sec-15 (Exocyst complex component 6), Caenorhabditis elegans

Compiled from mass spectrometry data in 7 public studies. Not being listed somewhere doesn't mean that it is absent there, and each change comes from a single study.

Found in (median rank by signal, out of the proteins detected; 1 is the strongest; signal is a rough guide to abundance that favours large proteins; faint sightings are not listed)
* dauer larva: #2000 of 3100 (1 study)
* young adult: #2800 of 5400 (1 study)
* whole animal: #3800 of 6000 (1 study)
* L4 larva: #4000 of 6000 (1 study)

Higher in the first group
* insoluble protein aggregates from Caenorhabditis elegans; day 6 vs day 0, wild type: 1.6x (n=3)

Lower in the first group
* insoluble fraction of lysate from non-synchronized hsp-17 deletion Caenorhabditis elegans heated at 37 °C; added Sip1 vs no added chaperone: 1.8x (n=4)

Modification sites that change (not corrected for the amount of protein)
* S243 phosphorylation (Q18286): L1 larvae of Caenorhabditis elegans; daf-15 knockdown vs control: 2.7x higher (n=10)